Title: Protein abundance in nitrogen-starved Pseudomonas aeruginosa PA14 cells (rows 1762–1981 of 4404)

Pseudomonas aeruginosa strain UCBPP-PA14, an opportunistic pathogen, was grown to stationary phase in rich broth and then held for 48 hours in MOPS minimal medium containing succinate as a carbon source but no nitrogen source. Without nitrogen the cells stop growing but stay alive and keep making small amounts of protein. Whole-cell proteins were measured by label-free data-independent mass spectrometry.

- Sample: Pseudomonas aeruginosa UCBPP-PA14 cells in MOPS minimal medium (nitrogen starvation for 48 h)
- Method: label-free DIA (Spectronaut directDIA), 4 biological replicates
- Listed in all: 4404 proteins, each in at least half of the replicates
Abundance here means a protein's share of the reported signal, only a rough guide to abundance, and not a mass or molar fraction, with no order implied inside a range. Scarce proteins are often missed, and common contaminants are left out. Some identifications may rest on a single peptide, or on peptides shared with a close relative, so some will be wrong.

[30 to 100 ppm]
symbol	description
act	Putative transcriptional activator
alr	Alanine racemase
amiC	Aliphatic amidase expression-regulating protein
apbE	FAD:protein FMN transferase
aprF	Alkaline protease secretion outer membrane protein AprF
aroE	Shikimate dehydrogenase (NADP(+))
aroQ1	3-dehydroquinate dehydratase
bioF	8-amino-7-oxononanoate synthase
ccmA	Heme exporter protein CcmA
ccmE	Cytochrome c-type biogenesis protein CcmE
ccmH	Cytochrome c-type biogenesis protein
ccoN	Cytochrome-c oxidase
chpC	Putative chemotaxis protein methyltransferase CheR
coaX	Type III pantothenate kinase
ctpL	Putative chemotaxis transducer
cyaY	Iron-sulfur cluster assembly protein CyaY
dadA	D-amino acid dehydrogenase
dgcP	Diguanylate cyclase DgcP
dxr	1-deoxy-D-xylulose 5-phosphate reductoisomerase
fdhA	Glutathione-independent formaldehyde dehydrogenase
fdx2	2Fe-2S ferredoxin
flaG	Uncharacterized protein
flgK	Flagellar hook-associated protein 1
flgM	Anti-sigma-28 factor
flgN	Putative export chaperone involved in flagellar synthesis
fliH	Probable flagellar assembly protein
fliI	Flagellum-specific ATP synthase FliI
fliL	Flagellar protein FliL
folB	7,8-dihydroneopterin aldolase
folX	D-erythro-7,8-dihydroneopterin triphosphate epimerase
fruB	Phosphoenolpyruvate--protein phosphotransferase
gbt	Glycine betaine transmethylase
gcvH2	Glycine cleavage system H protein
gmd	GDP-mannose 4,6-dehydratase
hpt	Putative hypoxanthine phosphoribosyltransferase
hutH	Histidine ammonia-lyase
hvn	Putative halovibrin
ispF	2-C-methyl-D-erythritol 2,4-cyclodiphosphate synthase
kup	Probable potassium transport system protein Kup
kynB	Kynurenine formamidase
lasR	Transcriptional regulator LasR
lolD	Lipoprotein-releasing system ATP-binding protein LolD
lpxH	UDP-2,3-diacylglucosamine hydrolase
moeB	Molybdopterin biosynthesis MoeB protein
motC	Chemotaxis protein MotC
motD	Chemotaxis protein, MotD
msbA	Transport protein MsbA
nagA	Putative N-acetylglucosamine-6-phosphate deacetylase
napc	Cytochrome c-type protein
narL	Putative nitrate/nitrite response regulator NarL
nasT	Response regulator NasT
nfxB	Transcriptional regulatory protein NfxB
norR	Putative transcriptional regulator
nth	Endonuclease III
opmB	Putative outer membrane protein
PA14_00060	Putative acyltransferase
PA14_00690	Putative metallo-beta-lactamase
PA14_00730	Lipoprotein
PA14_00800	Putative nucleic-acid-binding protein
PA14_01010	Type VI secretion system contractile sheath small subunit
PA14_01350	Transmembrane protein
PA14_02090	Putative transcriptional regulator, TetR family
PA14_03360	DUF3944 domain-containing protein
PA14_03480	Putative transcriptional regulator, GntR family
PA14_04780	Putative oxidoreductase, GMC family
PA14_05450	Ribosomal RNA small subunit methyltransferase E
PA14_05920	Putative membrane protein
PA14_06950	Putative transcriptional regulator, LuxR family
PA14_07550	GatB/YqeY domain-containing protein
PA14_10480	Putative transcriptional regulator
PA14_11010	DUF2218 domain-containing protein
PA14_11320	DUF2796 domain-containing protein
PA14_11680	Probable two-component regulator
PA14_11810	Putative aldehyde dehydrogenase
PA14_12110	UPF0250 protein PA14_12110
PA14_13000	Probable transcriptional regulator
PA14_14270	Putative hydrolase, isochorismatase family
PA14_15100	Putative peptidase
PA14_15350	Putative integrase
PA14_15830	Putative transcriptional regulator, GntR family
PA14_16600	Putative hydrolase, alpha/beta family
PA14_16680	Pilin assembly protein
PA14_16870	Putative ABC transporter ATP-binding protein
PA14_17690	Putative glutamate synthase, large subunit
PA14_18020	Putative phenazine biosynthesis protein, PhzF family
PA14_18080	Putative transcriptional regulator, TetR family
PA14_19450	UPF0502 protein PA14_19450
PA14_19920	Dihydrolipoamide acetyltransferase component of pyruvate dehydrogenase complex
PA14_20670	Putative glutamine synthetase
PA14_20870	Putative membrane protein
PA14_21130	Putative outer membrane lipoprotein
PA14_21190	cyclic-guanylate-specific phosphodiesterase
PA14_21290	Putative membrane fusion protein
PA14_21700	Histidine kinase
PA14_21910	Putative ATP-binding component of ABC transporter
PA14_22730	Histidine kinase
PA14_23630	Putative thioesterase
PA14_23730	Putative transcriptional regulator lysR family
PA14_24390	Putative TPR domain protein
PA14_24600	Putative carboxypeptidase
PA14_25130	PasA protein
PA14_25420	PilZ domain-containing protein
PA14_25490	Putative tolQ-type transport protein
PA14_25520	UPF0434 protein PA14_25520
PA14_26550	Putative lipoprotein
PA14_26670	Putative biotin carboxylase/biotin carboxyl carrier protein
PA14_26880	Putative transcriptional regulator, LysR family
PA14_27720	Uncharacterized protein
PA14_28920	Putative chaperone
PA14_29010	Putative transcriptional regulator, MerR family
PA14_29740	Histidine kinase
PA14_30450	Putative transcriptional regulator, LysR family
PA14_31770	Putative oxidoreductase
PA14_32780	POTRA domain-containing protein
PA14_33580	Secreted protein
PA14_34850	Putative tRNA synthase
PA14_35300	Gluconate 2-dehydrogenase subunit 3 family protein
PA14_36820	Stress-induced protein
PA14_36870	Putative short-chain dehydrogenase
PA14_37340	Glyoxylate carboligase
PA14_38570	Putative sigma-54 dependent transcriptional regulator
PA14_41030	SnoaL-like domain-containing protein
PA14_41800	Putative transcriptional regulator
PA14_41810	Putative transcriptional regulator
PA14_42090	Putative acyl-CoA thiolase
PA14_42180	GATase domain-containing protein
PA14_43760	PBPb domain-containing protein
PA14_44120	Putative 3-hydroxyisobutyrate dehydrogenase
PA14_44160	Putative ATP-NAD kinase
PA14_44840	2-oxo-4-hydroxy-4-carboxy-5-ureidoimidazoline decarboxylase
PA14_45150	Putative transcriptional regulator
PA14_45970	Putative cation-transporting P-type ATPase
PA14_46300	Putative O-methyltransferase
PA14_46620	Putative pyridine nucleotide-disulphide oxidoreductase
PA14_46780	3-dmu-9_3-mt domain-containing protein
PA14_47320	DUF2937 family protein
PA14_47440	Putative 2-hydroxyacid dehydrogenase
PA14_48160	Histidine kinase
PA14_48420	Putative transcriptional regulator
PA14_49630	Probable transcriptional regulator
PA14_50900	UPF0225 protein PA14_50900
PA14_51490	Nudix hydrolase domain-containing protein
PA14_52350	Lysylphosphatidylglycerol synthase
PA14_53310	Diguanylate cyclase
PA14_53560	Uncharacterized protein
PA14_53980	2-methylaconitate cis-trans isomerase PrpF
PA14_55710	Putative lipoate-protein ligase
PA14_55920	Putative type II secretion system protein
PA14_56420	Putative membrane protein
PA14_56700	Chromosome segregation ATPase
PA14_57980	Putative phosphoryl carrier protein
PA14_58840	DUF1780 domain-containing protein
PA14_59220	Pyocin S5
PA14_60270	Putative Glycine/D-amino acid oxidases
PA14_60730	Putative outer membrane protein
PA14_61360	Putative acetyltransferase
PA14_61430	Aminopeptidase
PA14_63100	Putative ferredoxin
PA14_64050	Putative two-component response regulator
PA14_64910	Putative transcriptional regulator, LysR family
PA14_65060	Alpha-E domain-containing protein
PA14_65970	Putative transcriptional regulator
PA14_66020	Metal ABC transporter ATPase
PA14_66460	Putative universal stress protein
PA14_68060	Putative amino acid ABC transporter, ATP-binding protein
PA14_68230	Histidine kinase
PA14_68420	Putative transcriptional regulator, LysR family
PA14_68670	Putative carboxypeptidase
PA14_69110	Putative oxidoreductase, zinc-binding
PA14_70360	DUF4124 domain-containing protein
PA14_70400	DUF4870 domain-containing protein
PA14_72050	Methyltransf_11 domain-containing protein
PA14_72250	Putative metalloprotease
PA14_72600	Putative lipoprotein
pchA	Putative aldehyde dehydrogenase
pchE	Pyochelin synthetase PchE
pcm	Protein-L-isoaspartate O-methyltransferase
phaE	Uncharacterized protein
phoB	Phosphate regulon transcriptional regulatory protein PhoB
pncB1	Nicotinate phosphoribosyltransferase
potF4	Putative periplasmic spermidine/putrescine-binding protein
pqsH	2-heptyl-3-hydroxy-4(1H)-quinolone synthase
priA	Primosomal protein N'
prmB	50S ribosomal protein L3 glutamine methyltransferase
psfA	Putative glutathione S-transferase
pssA	CDP-diacylglycerol--serine O-phosphatidyltransferase
pxpA	5-oxoprolinase subunit A
recD	RecBCD enzyme subunit RecD
rhdA	Sulfurtransferase
ribA	GTP cyclohydrolase-2
ribC	Riboflavin synthase alpha chain
rimP	Ribosome maturation factor RimP
rlmH	Ribosomal RNA large subunit methyltransferase H
rnfC	Ion-translocating oxidoreductase complex subunit C
rnfG	Ion-translocating oxidoreductase complex subunit G
rpmE2	Large ribosomal subunit protein bL31B
rppH	RNA pyrophosphohydrolase
rsmC	Ribosomal RNA small subunit methyltransferase C
sixA	Putative phosphohistidine phosphatase SixA
sspB	Stringent starvation protein B
sstT	Serine/threonine transporter SstT
ssuA	Putative periplasmic aliphatic sulfonate-binding protein
thiE	Thiamine-phosphate synthase
tpbB	Diguanylate cyclase TpbB
trmA	tRNA/tmRNA (uracil-C(5))-methyltransferase
trmJ	tRNA (cytidine/uridine/adenosine-2'-O-)-methyltransferase TrmJ
uvrC	UvrABC system protein C
wrbA	Trp repressor binding protein WrbA
wspF	Protein-glutamate methylesterase/protein-glutamine glutaminase
xcpR	Type II secretion system protein E
xcpS	General secretion pathway protein F
yaiL	Uncharacterized protein
yccA	Putative 24K membrane protein
ydiU	Protein nucleotidyltransferase YdiU
yegE	Diguanylate cyclase
yfbQ	Putative aminotransferase
yjgQ	Putative permease
yqjC	Putative exported protein
yqjG	Putative glutathione S-transferase
zapE	Cell division protein ZapE